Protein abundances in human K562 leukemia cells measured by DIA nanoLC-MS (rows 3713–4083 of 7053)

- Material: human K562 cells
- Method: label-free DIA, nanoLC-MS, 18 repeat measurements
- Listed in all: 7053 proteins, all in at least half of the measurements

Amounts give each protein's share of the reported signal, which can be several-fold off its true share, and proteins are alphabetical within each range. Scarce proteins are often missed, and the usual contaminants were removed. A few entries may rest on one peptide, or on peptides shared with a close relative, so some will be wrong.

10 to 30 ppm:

| Gene | Accession | Protein |
| --- | --- | --- |
| ABHD11 | Q8NFV4 | sn-1-specific diacylglycerol lipase ABHD11 |
| ABHD5 | Q8WTS1 | 1-acylglycerol-3-phosphate O-acyltransferase ABHD5 |
| ACD | Q96AP0 | Adrenocortical dysplasia protein homolog |
| ACOX1 | Q15067 | Peroxisomal acyl-coenzyme A oxidase 1 |
| ACSL1 | P33121 | Long-chain-fatty-acid--CoA ligase 1 |
| ACTN2 | P35609 | Alpha-actinin-2 |
| ADNP2 | Q6IQ32 | Activity-dependent neuroprotector homeobox protein 2 |
| ADO | Q96SZ5 | 2-aminoethanethiol dioxygenase |
| AHSP | Q9NZD4 | Alpha-hemoglobin-stabilizing protein |
| AIFM2 | Q9BRQ8 | Ferroptosis suppressor protein 1 |
| AKT2 | P31751 | RAC-beta serine/threonine-protein kinase |
| AMDHD2 | Q9Y303 | N-acetylglucosamine-6-phosphate deacetylase |
| AMMECR1 | Q9Y4X0 | Nuclear protein AMMECR1 |
| ANAPC16 | Q96DE5 | Anaphase-promoting complex subunit 16 |
| ANKRD52 | Q8NB46 | Serine/threonine-protein phosphatase 6 regulatory ankyrin repeat subunit C |
| APMAP | Q9HDC9 | Adipocyte plasma membrane-associated protein |
| ARAP3 | Q8WWN8 | Arf-GAP with Rho-GAP domain, ANK repeat and PH domain-containing protein 3 |
| ARFGEF1 | Q9Y6D6 | Brefeldin A-inhibited guanine nucleotide-exchange protein 1 |
| ARHGAP4 | P98171 | Rho GTPase-activating protein 4 |
| ARK2N | Q96B23 | Protein ARK2N |
| ARL5B | Q96KC2 | ADP-ribosylation factor-like protein 5B |
| ASMTL | O95671 | Probable bifunctional dTTP/UTP pyrophosphatase/methyltransferase protein |
| ATG101 | Q9BSB4 | Autophagy-related protein 101 |
| ATM | Q13315 | Serine-protein kinase ATM |
| ATP2B1 | P20020 | Plasma membrane calcium-transporting ATPase 1 |
| ATP6AP2 | O75787 | Renin receptor |
| ATR | Q13535 | Serine/threonine-protein kinase ATR |
| AVL9 | Q8NBF6 | Late secretory pathway protein AVL9 homolog |
| BAG1 | Q99933 | BAG family molecular chaperone regulator 1 |
| BAG4 | O95429 | BAG family molecular chaperone regulator 4 |
| BAG5 | Q9UL15 | BAG family molecular chaperone regulator 5 |
| BAZ1A | Q9NRL2 | Bromodomain adjacent to zinc finger domain protein 1A |
| BCOR | Q6W2J9 | BCL-6 corepressor |
| BLOC1S1 | P78537 | Biogenesis of lysosome-related organelles complex 1 subunit 1 |
| BLOC1S5 | Q8TDH9 | Biogenesis of lysosome-related organelles complex 1 subunit 5 |
| BLOC1S6 | Q9UL45 | Biogenesis of lysosome-related organelles complex 1 subunit 6 |
| BLTP3A | Q6BDS2 | Bridge-like lipid transfer protein family member 3A |
| BPNT2 | Q9NX62 | Golgi-resident adenosine 3',5'-bisphosphate 3'-phosphatase |
| BRAF | P15056 | Serine/threonine-protein kinase B-raf |
| BRAP | Q7Z569 | BRCA1-associated protein |
| BRCA1 | P38398 | Breast cancer type 1 susceptibility protein |
| BUB1 | O43683 | Mitotic checkpoint serine/threonine-protein kinase BUB1 |
| C2CD2L | O14523 | Phospholipid transfer protein C2CD2L |
| CACUL1 | Q86Y37 | CDK2-associated and cullin domain-containing protein 1 |
| CAPN15 | O75808 | Calpain-15 |
| CASP2 | P42575 | Caspase-2 |
| CBL | P22681 | E3 ubiquitin-protein ligase CBL |
| CCNC | P24863 | Cyclin-C |
| CDC42EP1 | Q00587 | Cdc42 effector protein 1 |
| CDC7 | O00311 | Cell division cycle 7-related protein kinase |
| CDIPT | O14735 | CDP-diacylglycerol--inositol 3-phosphatidyltransferase |
| CDK5RAP3 | Q96JB5 | CDK5 regulatory subunit-associated protein 3 |
| CENPL | Q8N0S6 | Centromere protein L |
| CENPU | Q71F23 | Centromere protein U |
| CENPV | Q7Z7K6 | Centromere protein V |
| CEP57L1 | Q8IYX8 | Centrosomal protein CEP57L1 |
| CHD3 | Q12873 | Chromodomain-helicase-DNA-binding protein 3 |
| CHD7 | Q9P2D1 | Chromodomain-helicase-DNA-binding protein 7 |
| CHID1 | Q9BWS9 | Chitinase domain-containing protein 1 |
| CHLSN | Q9BRJ6 | Protein cholesin |
| CHMP2B | Q9UQN3 | Charged multivesicular body protein 2b |
| CHTF18 | Q8WVB6 | Chromosome transmission fidelity protein 18 homolog |
| CISD2 | Q8N5K1 | CDGSH iron-sulfur domain-containing protein 2 |
| CKAP2 | Q8WWK9 | Cytoskeleton-associated protein 2 |
| CLCN3 | P51790 | H(+)/Cl(-) exchange transporter 3 |
| CLIP1 | P30622 | CAP-Gly domain-containing linker protein 1 |
| CMIP | Q8IY22 | C-Maf-inducing protein |
| CNOT11 | Q9UKZ1 | CCR4-NOT transcription complex subunit 11 |
| CNOT6L | Q96LI5 | CCR4-NOT transcription complex subunit 6-like |
| COMMD3 | Q9UBI1 | COMM domain-containing protein 3 |
| CORO1A | P31146 | Coronin-1A |
| COX15 | Q7KZN9 | Heme A synthase COX15 |
| CRIPT | Q9P021 | Cysteine-rich PDZ-binding protein |
| CTDSP1 | Q9GZU7 | Carboxy-terminal domain RNA polymerase II polypeptide A small phosphatase 1 |
| CUTC | Q9NTM9 | Copper homeostasis protein cutC homolog |
| CYFIP2 | Q96F07 | Cytoplasmic FMR1-interacting protein 2 |
| DCP2 | Q8IU60 | m7GpppN-mRNA hydrolase |
| DCTN5 | Q9BTE1 | Dynactin subunit 5 |
| DCTN6 | O00399 | Dynactin subunit 6 |
| DCUN1D4 | Q92564 | DCN1-like protein 4 |
| DDX52 | Q9Y2R4 | Probable ATP-dependent RNA helicase DDX52 |
| DDX55 | Q8NHQ9 | ATP-dependent RNA helicase DDX55 |
| DENND4C | Q5VZ89 | DENN domain-containing protein 4C |
| DESI1 | Q6ICB0 | Desumoylating isopeptidase 1 |
| DIDO1 | Q9BTC0 | Death-inducer obliterator 1 |
| DLG1 | Q12959 | Disks large homolog 1 |
| DOCK7 | Q96N67 | Dedicator of cytokinesis protein 7 |
| DPH1 | Q9BZG8 | 2-(3-amino-3-carboxypropyl)histidine synthase subunit 1 |
| DPP9 | Q86TI2 | Dipeptidyl peptidase 9 |
| DSG2 | Q14126 | Desmoglein-2 |
| DTL | Q9NZJ0 | Denticleless protein homolog |
| DTNBP1 | Q96EV8 | Dysbindin |
| DTWD1 | Q8N5C7 | tRNA-uridine aminocarboxypropyltransferase 1 |
| EDARADD | Q8WWZ3 | Ectodysplasin-A receptor-associated adapter protein |
| ELK1 | P19419 | ETS domain-containing protein Elk-1 |
| EML3 | Q32P44 | Echinoderm microtubule-associated protein-like 3 |
| ENO2 | P09104 | Gamma-enolase |
| ERAP1 | Q9NZ08 | Endoplasmic reticulum aminopeptidase 1 |
| ERCC2 | P18074 | General transcription and DNA repair factor IIH helicase subunit XPD |
| ERCC3 | P19447 | General transcription and DNA repair factor IIH helicase/translocase subunit XPB |
| ETFDH | Q16134 | Electron transfer flavoprotein-ubiquinone oxidoreductase, mitochondrial |
| EXOC5 | O00471 | Exocyst complex component 5 |
| EXOC8 | Q8IYI6 | Exocyst complex component 8 |
| FAM120B | Q96EK7 | Constitutive coactivator of peroxisome proliferator-activated receptor gamma |
| FAM3C | Q92520 | Protein FAM3C |
| FAM83D | Q9H4H8 | Protein FAM83D |
| FASTKD5 | Q7L8L6 | FAST kinase domain-containing protein 5, mitochondrial |
| FBRS | Q9HAH7 | Probable fibrosin-1 |
| FBXO3 | Q9UK99 | F-box only protein 3 |
| FBXO5 | Q9UKT4 | F-box only protein 5 |
| FBXO6 | Q9NRD1 | F-box only protein 6 |
| FDX1 | P10109 | Adrenodoxin, mitochondrial |
| FLYWCH2 | Q96CP2 | FLYWCH family member 2 |
| FNTB | P49356 | Protein farnesyltransferase subunit beta |
| FOXJ3 | Q9UPW0 | Forkhead box protein J3 |
| FOXRED1 | Q96CU9 | FAD-dependent oxidoreductase domain-containing protein 1 |
| FRYL | O94915 | Protein furry homolog-like |
| FSAF1 | Q8NDD1 | 40S small subunit processome assembly factor 1 |
| FTO | Q9C0B1 | Alpha-ketoglutarate-dependent dioxygenase FTO |
| GALK2 | Q01415 | N-acetylgalactosamine kinase |
| GALNT7 | Q86SF2 | N-acetylgalactosaminyltransferase 7 |
| GCAT | O75600 | 2-amino-3-ketobutyrate coenzyme A ligase, mitochondrial |
| GCLC | P48506 | Glutamate--cysteine ligase catalytic subunit |
| GEMIN2 | O14893 | Gem-associated protein 2 |
| GGA3 | Q9NZ52 | ADP-ribosylation factor-binding protein GGA3 |
| GINS1 | Q14691 | DNA replication complex GINS protein PSF1 |
| GMFG | O60234 | Glia maturation factor gamma |
| GMPR2 | Q9P2T1 | GMP reductase 2 |
| GNA11 | P29992 | Guanine nucleotide-binding protein subunit alpha-11 |
| GOLGA7 | Q7Z5G4 | Golgin subfamily A member 7 |
| GRK6 | P43250 | G protein-coupled receptor kinase 6 |
| GSKIP | Q9P0R6 | GSK3B-interacting protein |
| GTF2E1 | P29083 | General transcription factor IIE subunit 1 |
| GTF2H5 | Q6ZYL4 | General transcription factor IIH subunit 5 |
| HAUS1 | Q96CS2 | HAUS augmin-like complex subunit 1 |
| HAUS3 | Q68CZ6 | HAUS augmin-like complex subunit 3 |
| HAUS5 | O94927 | HAUS augmin-like complex subunit 5 |
| HAUS6 | Q7Z4H7 | HAUS augmin-like complex subunit 6 |
| HECTD4 | Q9Y4D8 | Probable E3 ubiquitin-protein ligase HECTD4 |
| HERC1 | Q15751 | Probable E3 ubiquitin-protein ligase HERC1 |
| HIRIP3 | Q9BW71 | HIRA-interacting protein 3 |
| HJURP | Q8NCD3 | Holliday junction recognition protein |
| HMGN3 | Q15651 | High mobility group nucleosome-binding domain-containing protein 3 |
| HOXB4 | P17483 | Homeobox protein Hox-B4 |
| HSD17B11 | Q8NBQ5 | Estradiol 17-beta-dehydrogenase 11 |
| HSD17B8 | Q92506 | (3R)-3-hydroxyacyl-CoA dehydrogenase |
| HUS1 | O60921 | Checkpoint protein HUS1 |
| IFRD2 | Q12894 | Interferon-related developmental regulator 2 |
| ILRUN | Q9H6K1 | Protein ILRUN |
| IMMP2L | Q96T52 | Mitochondrial inner membrane protease subunit 2 |
| INF2 | Q27J81 | Inverted formin-2 |
| INO80E | Q8NBZ0 | INO80 complex subunit E |
| INPPL1 | O15357 | Phosphatidylinositol 3,4,5-trisphosphate 5-phosphatase 2 |
| INTS4 | Q96HW7 | Integrator complex subunit 4 |
| INTS7 | Q9NVH2 | Integrator complex subunit 7 |
| IRF2BPL | Q9H1B7 | Probable E3 ubiquitin-protein ligase IRF2BPL |
| ITGA5 | P08648 | Integrin alpha-5 |
| ITPK1 | Q13572 | Inositol-tetrakisphosphate 1-kinase |
| ITPKA | P23677 | Inositol-trisphosphate 3-kinase A |
| ITPRID2 | P28290 | Protein ITPRID2 |
| IVNS1ABP | Q9Y6Y0 | Influenza virus NS1A-binding protein |
| JMJD4 | Q9H9V9 | 2-oxoglutarate and iron-dependent oxygenase JMJD4 |
| JUP | P14923 | Junction plakoglobin |
| KANSL3 | Q9P2N6 | KAT8 regulatory NSL complex subunit 3 |
| KAT6A | Q92794 | Histone acetyltransferase KAT6A |
| KAT8 | Q9H7Z6 | Histone acetyltransferase KAT8 |
| KCMF1 | Q9P0J7 | E3 ubiquitin-protein ligase KCMF1 |
| KCTD9 | Q7L273 | BTB/POZ domain-containing protein KCTD9 |
| KNOP1 | Q1ED39 | Lysine-rich nucleolar protein 1 |
| LAMTOR2 | Q9Y2Q5 | Ragulator complex protein LAMTOR2 |
| LATS1 | O95835 | Serine/threonine-protein kinase LATS1 |
| LENG1 | Q96BZ8 | Leukocyte receptor cluster member 1 |
| LIMD1 | Q9UGP4 | LIM domain-containing protein 1 |
| LLGL1 | Q15334 | Lethal(2) giant larvae protein homolog 1 |
| LRCH4 | O75427 | Leucine-rich repeat and calponin homology domain-containing protein 4 |
| LRIF1 | Q5T3J3 | Ligand-dependent nuclear receptor-interacting factor 1 |
| LRRC20 | Q8TCA0 | Leucine-rich repeat-containing protein 20 |
| LRSAM1 | Q6UWE0 | E3 ubiquitin-protein ligase LRSAM1 |
| LUZP1 | Q86V48 | Leucine zipper protein 1 |
| MAN2B1 | O00754 | Lysosomal alpha-mannosidase |
| MAP4K4 | O95819 | Mitogen-activated protein kinase kinase kinase kinase 4 |
| MARCHF5 | Q9NX47 | E3 ubiquitin-protein ligase MARCHF5 |
| MBOAT7 | Q96N66 | Membrane-bound acylglycerophosphatidylinositol O-acyltransferase MBOAT7 |
| MCL1 | Q07820 | Induced myeloid leukemia cell differentiation protein Mcl-1 |
| ME1 | P48163 | NADP-dependent malic enzyme |
| MED17 | Q9NVC6 | Mediator of RNA polymerase II transcription subunit 17 |
| MED22 | Q15528 | Mediator of RNA polymerase II transcription subunit 22 |
| MED6 | O75586 | Mediator of RNA polymerase II transcription subunit 6 |
| METTL14 | Q9HCE5 | N(6)-adenosine-methyltransferase non-catalytic subunit METTL14 |
| METTL16 | Q86W50 | RNA N(6)-adenosine-methyltransferase METTL16 |
| MFN1 | Q8IWA4 | Mitofusin-1 |
| MGME1 | Q9BQP7 | Mitochondrial genome maintenance exonuclease 1 |
| MINPP1 | Q9UNW1 | Multiple inositol polyphosphate phosphatase 1 |
| MOGS | Q13724 | Mannosyl-oligosaccharide glucosidase |
| MPDU1 | O75352 | Mannose-P-dolichol utilization defect 1 protein |
| MPHOSPH8 | Q99549 | M-phase phosphoprotein 8 |
| MPZL1 | O95297 | Myelin protein zero-like protein 1 |
| MRPL57 | Q9BQC6 | Large ribosomal subunit protein mL63 |
| MRPS18A | Q9NVS2 | Large ribosomal subunit protein mL66 |
| MRPS24 | Q96EL2 | Small ribosomal subunit protein uS3m |
| MSTO1 | Q9BUK6 | Protein misato homolog 1 |
| MT-ATP8 | P03928 | ATP synthase F(0) complex subunit 8 |
| MTMR6 | Q9Y217 | Phosphatidylinositol-3,5-bisphosphate 3-phosphatase MTMR6 |
| MYO1C | O00159 | Unconventional myosin-Ic |
| N4BP1 | O75113 | NEDD4-binding protein 1 |
| NADK2 | Q4G0N4 | NAD kinase 2, mitochondrial |
| NAGA | P17050 | Alpha-N-acetylgalactosaminidase |
| NAV1 | Q8NEY1 | Neuron navigator 1 |
| NCOR1 | O75376 | Nuclear receptor corepressor 1 |
| NDUFA6 | P56556 | NADH dehydrogenase [ubiquinone] 1 alpha subcomplex subunit 6 |
| NFATC2IP | Q8NCF5 | NFATC2-interacting protein |
| NFKB2 | Q00653 | Nuclear factor NF-kappa-B p100 subunit |
| NHERF2 | Q15599 | Na(+)/H(+) exchange regulatory cofactor NHE-RF2 |
| NHSL3 | Q9P206 | NHS-like protein 3 |
| NIT2 | Q9NQR4 | Omega-amidase NIT2 |
| NMNAT1 | Q9HAN9 | Nicotinamide/nicotinic acid mononucleotide adenylyltransferase 1 |
| NOP9 | Q86U38 | Nucleolar protein 9 |
| NR2C2AP | Q86WQ0 | Nuclear receptor 2C2-associated protein |
| NRBF2 | Q96F24 | Nuclear receptor-binding factor 2 |
| NSD3 | Q9BZ95 | Histone-lysine N-methyltransferase NSD3 |
| NSL1 | Q96IY1 | Kinetochore-associated protein NSL1 homolog |
| NSMCE4A | Q9NXX6 | Non-structural maintenance of chromosomes element 4 homolog A |
| NT5C2 | P49902 | Cytosolic purine 5'-nucleotidase |
| NUDT15 | Q9NV35 | Nucleotide triphosphate diphosphatase NUDT15 |
| NUDT19 | A8MXV4 | Acyl-coenzyme A diphosphatase NUDT19 |
| NUMBL | Q9Y6R0 | Numb-like protein |
| NUP42 | O15504 | Nucleoporin NUP42 |
| OTUD5 | Q96G74 | OTU domain-containing protein 5 |
| OXNAD1 | Q96HP4 | Oxidoreductase NAD-binding domain-containing protein 1 |
| OXSM | Q9NWU1 | 3-oxoacyl-[acyl-carrier-protein] synthase, mitochondrial |
| P4HA1 | P13674 | Prolyl 4-hydroxylase subunit alpha-1 |
| PCCB | P05166 | Propionyl-CoA carboxylase beta chain, mitochondrial |
| PCNT | O95613 | Pericentrin |
| PEX3 | P56589 | Peroxisomal biogenesis factor 3 |
| PHF10 | Q8WUB8 | PHD finger protein 10 |
| PHF19 | Q5T6S3 | PHD finger protein 19 |
| PHPT1 | Q9NRX4 | 14 kDa phosphohistidine phosphatase |
| PIAS2 | O75928 | E3 SUMO-protein ligase PIAS2 |
| PIK3CB | P42338 | Phosphatidylinositol 4,5-bisphosphate 3-kinase catalytic subunit beta isoform |
| PIK3R1 | P27986 | Phosphatidylinositol 3-kinase regulatory subunit alpha |
| PIK3R2 | O00459 | Phosphatidylinositol 3-kinase regulatory subunit beta |
| PIK3R4 | Q99570 | Phosphoinositide 3-kinase regulatory subunit 4 |
| PKN2 | Q16513 | Serine/threonine-protein kinase N2 |
| POLR2D | O15514 | DNA-directed RNA polymerase II subunit RPB4 |
| POLR2J | P52435 | DNA-directed RNA polymerase II subunit RPB11-a |
| POLR3H | Q9Y535 | DNA-directed RNA polymerase III subunit RPC8 |
| PPIL3 | Q9H2H8 | Peptidyl-prolyl cis-trans isomerase-like 3 |
| PPM1A | P35813 | Protein phosphatase 1A |
| PPP1R12C | Q9BZL4 | Protein phosphatase 1 regulatory subunit 12C |
| PPP2R5E | Q16537 | Serine/threonine-protein phosphatase 2A 56 kDa regulatory subunit epsilon isoform |
| PPP4R2 | Q9NY27 | Serine/threonine-protein phosphatase 4 regulatory subunit 2 |
| PRKD2 | Q9BZL6 | Serine/threonine-protein kinase D2 |
| PRKRIP1 | Q9H875 | PRKR-interacting protein 1 |
| PRMT6 | Q96LA8 | Protein arginine N-methyltransferase 6 |
| PRTFDC1 | Q9NRG1 | Phosphoribosyltransferase domain-containing protein 1 |
| PTPN12 | Q05209 | Tyrosine-protein phosphatase non-receptor type 12 |
| PURB | Q96QR8 | Transcriptional regulator protein Pur-beta |
| PUS7L | Q9H0K6 | Pseudouridylate synthase PUS7L |
| PYCARD | Q9ULZ3 | Apoptosis-associated speck-like protein containing a CARD |
| QTRT2 | Q9H974 | Queuine tRNA-ribosyltransferase accessory subunit 2 |
| RAB31 | Q13636 | Ras-related protein Rab-31 |
| RAB6B | Q9NRW1 | Ras-related protein Rab-6B |
| RAD1 | O60671 | Cell cycle checkpoint protein RAD1 |
| RANBP6 | O60518 | Ran-binding protein 6 |
| RARS2 | Q5T160 | Probable arginine--tRNA ligase, mitochondrial |
| RBFOX2 | O43251 | RNA binding protein fox-1 homolog 2 |
| RBM34 | P42696 | RNA-binding protein 34 |
| RBM45 | Q8IUH3 | RNA-binding protein 45 |
| RBPJ | Q06330 | Recombining binding protein suppressor of hairless |
| RBSN | Q9H1K0 | Rabenosyn-5 |
| RDH10 | Q8IZV5 | Retinol dehydrogenase 10 |
| RDH11 | Q8TC12 | Retinol dehydrogenase 11 |
| RFESD | Q8TAC1 | Rieske domain-containing protein |
| RIOK3 | O14730 | Serine/threonine-protein kinase RIO3 |
| RMC1 | Q96DM3 | Regulator of MON1-CCZ1 complex |
| RNF41 | Q9H4P4 | E3 ubiquitin-protein ligase NRDP1 |
| RNGTT | O60942 | mRNA-capping enzyme |
| RPAP1 | Q9BWH6 | RNA polymerase II-associated protein 1 |
| RPF1 | Q9H9Y2 | Ribosome production factor 1 |
| RPP38 | P78345 | Ribonuclease P protein subunit p38 |
| RPP40 | O75818 | Ribonuclease P protein subunit p40 |
| RPTOR | Q8N122 | Regulatory-associated protein of mTOR |
| RUNX1 | Q01196 | Runt-related transcription factor 1 |
| SACS | Q9NZJ4 | Sacsin |
| SCARB1 | Q8WTV0 | Scavenger receptor class B member 1 |
| SCFD2 | Q8WU76 | Sec1 family domain-containing protein 2 |
| SCO2 | O43819 | Protein SCO2 homolog, mitochondrial |
| SDHC | Q99643 | Succinate dehydrogenase cytochrome b560 subunit, mitochondrial |
| SEC61G | P60059 | Protein transport protein Sec61 subunit gamma |
| SEC62 | Q99442 | Translocation protein SEC62 |
| SELENOS | Q9BQE4 | Selenoprotein S |
| SF3B4 | Q15427 | Splicing factor 3B subunit 4 |
| SGF29 | Q96ES7 | SAGA-associated factor 29 |
| SH3BGRL2 | Q9UJC5 | SH3 domain-binding glutamic acid-rich-like protein 2 |
| SIRT2 | Q8IXJ6 | NAD-dependent protein deacetylase sirtuin-2 |
| SKA2 | Q8WVK7 | Spindle and kinetochore-associated protein 2 |
| SLC1A4 | P43007 | Neutral amino acid transporter A |
| SLC25A19 | Q9HC21 | Mitochondrial thiamine pyrophosphate carrier |
| SLC4A2 | P04920 | Anion exchange protein 2 |
| SLC6A6 | P31641 | Sodium- and chloride-dependent taurine transporter |
| SLC7A6OS | Q96CW6 | Probable RNA polymerase II nuclear localization protein SLC7A6OS |
| SLU7 | O95391 | Pre-mRNA-splicing factor SLU7 |
| SMG1 | Q96Q15 | Serine/threonine-protein kinase SMG1 |
| SMG7 | Q92540 | Nonsense-mediated mRNA decay factor SMG7 |
| SMG9 | Q9H0W8 | Nonsense-mediated mRNA decay factor SMG9 |
| SMTN | P53814 | Smoothelin |
| SNF8 | Q96H20 | Vacuolar-sorting protein SNF8 |
| SOAT1 | P35610 | Sterol O-acyltransferase 1 |
| SPOP | O43791 | Speckle-type POZ protein |
| SRGAP2 | O75044 | SLIT-ROBO Rho GTPase-activating protein 2 |
| STAG1 | Q8WVM7 | Cohesin subunit SA-1 |
| STAM2 | O75886 | Signal transducing adapter molecule 2 |
| STARD7 | Q9NQZ5 | StAR-related lipid transfer protein 7, mitochondrial |
| STAT2 | P52630 | Signal transducer and activator of transcription 2 |
| STIM1 | Q13586 | Stromal interaction molecule 1 |
| STK4 | Q13043 | Serine/threonine-protein kinase 4 |
| STXBP1 | P61764 | Syntaxin-binding protein 1 |
| SULT1A1 | P50225 | Sulfotransferase 1A1 |
| SUOX | P51687 | Sulfite oxidase, mitochondrial |
| SURF2 | Q15527 | Surfeit locus protein 2 |
| TAF10 | Q12962 | Transcription initiation factor TFIID subunit 10 |
| TAF3 | Q5VWG9 | Transcription initiation factor TFIID subunit 3 |
| TAF8 | Q7Z7C8 | Transcription initiation factor TFIID subunit 8 |
| TBK1 | Q9UHD2 | Serine/threonine-protein kinase TBK1 |
| TCTN1 | Q2MV58 | Tectonic-1 |
| TERF2 | Q15554 | Telomeric repeat-binding factor 2 |
| TFDP1 | Q14186 | Transcription factor Dp-1 |
| THEM4 | Q5T1C6 | Acyl-coenzyme A thioesterase THEM4 |
| TIMM29 | Q9BSF4 | Mitochondrial import inner membrane translocase subunit Tim29 |
| TKFC | Q3LXA3 | Triokinase/FMN cyclase |
| TMEM126B | Q8IUX1 | Complex I assembly factor TMEM126B, mitochondrial |
| TOLLIP | Q9H0E2 | Toll-interacting protein |
| TOPBP1 | Q92547 | DNA topoisomerase 2-binding protein 1 |
| TRAPPC12 | Q8WVT3 | Trafficking protein particle complex subunit 12 |
| TRIM14 | Q14142 | Tripartite motif-containing protein 14 |
| TRIM65 | Q6PJ69 | E3 ubiquitin-protein ligase TRIM65 |
| TRIP4 | Q15650 | Activating signal cointegrator 1 |
| TSPAN13 | O95857 | Tetraspanin-13 |
| TSR2 | Q969E8 | Pre-rRNA-processing protein TSR2 homolog |
| TSR3 | Q9UJK0 | 18S rRNA aminocarboxypropyltransferase |
| TSTD2 | Q5T7W7 | Thiosulfate sulfurtransferase/rhodanese-like domain-containing protein 2 |
| TTC19 | Q6DKK2 | Tetratricopeptide repeat protein 19, mitochondrial |
| TTC33 | Q6PID6 | Tetratricopeptide repeat protein 33 |
| TTI2 | Q6NXR4 | TELO2-interacting protein 2 |
| UBIAD1 | Q9Y5Z9 | UbiA prenyltransferase domain-containing protein 1 |
| UBL7 | Q96S82 | Ubiquitin-like protein 7 |
| UBR3 | Q6ZT12 | E3 ubiquitin-protein ligase UBR3 |
| URI1 | O94763 | Unconventional prefoldin RPB5 interactor 1 |
| USP1 | O94782 | Ubiquitin carboxyl-terminal hydrolase 1 |
| USP25 | Q9UHP3 | Ubiquitin carboxyl-terminal hydrolase 25 |
| VPS11 | Q9H270 | Vacuolar protein sorting-associated protein 11 homolog |
| VPS26C | O14972 | Vacuolar protein sorting-associated protein 26C |
| VPS36 | Q86VN1 | Vacuolar protein-sorting-associated protein 36 |
| VPS37A | Q8NEZ2 | Vacuolar protein sorting-associated protein 37A |
| VPS4B | O75351 | Vacuolar protein sorting-associated protein 4B |
| VPS50 | Q96JG6 | Syndetin |
| VTI1B | Q9UEU0 | Vesicle transport through interaction with t-SNAREs homolog 1B |
| WAPL | Q7Z5K2 | Wings apart-like protein homolog |
| WASH3P/WASH2P | C4AMC7 | Putative WAS protein family homolog 3 |
| WDR11 | Q9BZH6 | WD repeat-containing protein 11 |
| WRAP53 | Q9BUR4 | Telomerase Cajal body protein 1 |
| WT1 | P19544 | Wilms tumor protein |
| XYLB | O75191 | Xylulose kinase |
| YDJC | A8MPS7 | Carbohydrate deacetylase |
| YEATS4 | O95619 | YEATS domain-containing protein 4 |
| ZFPM1 | Q8IX07 | Zinc finger protein ZFPM1 |
| ZNF346 | Q9UL40 | Zinc finger protein 346 |
| ZNF609 | O15014 | Zinc finger protein 609 |
| ZNF787 | Q6DD87 | Zinc finger protein 787 |
| ZNHIT1 | O43257 | Zinc finger HIT domain-containing protein 1 |
| ZWILCH | Q9H900 | Protein zwilch homolog |